**TG 20:2_40:5**

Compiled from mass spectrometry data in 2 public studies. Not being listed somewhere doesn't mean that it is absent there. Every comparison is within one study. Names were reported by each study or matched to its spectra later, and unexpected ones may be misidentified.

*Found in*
liver (Mus musculus)  1 study
liver tumor (Mus musculus)  1 study

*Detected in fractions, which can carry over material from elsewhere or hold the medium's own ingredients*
SH-SY5Y cells, endolysosomes (Homo sapiens)  1 study

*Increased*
high fat diet vs control diet, both PBS injected, in liver of adult male C57BL/6N mice: 8.7x (n=4)
tumor vs adjacent liver, high fat diet with diethylnitrosamine, in hepatocellular carcinoma tumor tissue of adult male C57BL/6N mice vs liver of adult male C57BL/6N mice: 4.5x (n=4)